Title: PC O-39:7

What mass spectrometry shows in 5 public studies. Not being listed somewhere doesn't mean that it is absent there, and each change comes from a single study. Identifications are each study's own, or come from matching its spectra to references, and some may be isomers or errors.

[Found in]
* blood serum (Homo sapiens): 1 study
* blood plasma (Homo sapiens): 1 study
* testis (Mus musculus): 1 study
* lung (Mus musculus): 1 study
* heart (Mus musculus): 1 study

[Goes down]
* Fads2 knockout vs wild type, in testis of 8-10 week old male C57BL/6J mice: 11x (n=3)